**Bos taurus PTPN23 (Tyrosine-protein phosphatase non-receptor type 23)**

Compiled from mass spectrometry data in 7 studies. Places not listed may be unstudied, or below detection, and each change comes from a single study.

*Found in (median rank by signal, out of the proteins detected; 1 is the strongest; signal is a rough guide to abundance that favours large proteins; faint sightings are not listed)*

- arcuate nucleus; rank 730 of 4300 (1 study)
- kidney; rank 920 of 5200 (1 study)
- anterior pituitary; rank 1300 of 3800 (1 study)
- submandibular gland; rank 1500 of 3100 (1 study)
- testis; rank 2100 of 4400 (1 study)
- granulosa cells; rank 2400 of 4100 (1 study)

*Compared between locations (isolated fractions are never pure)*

- outer cortex region 1 vs outer cortex region 2 [insoluble fraction of lens cortex fiber cells from bovine lenses]: 4.5-fold higher (n=4)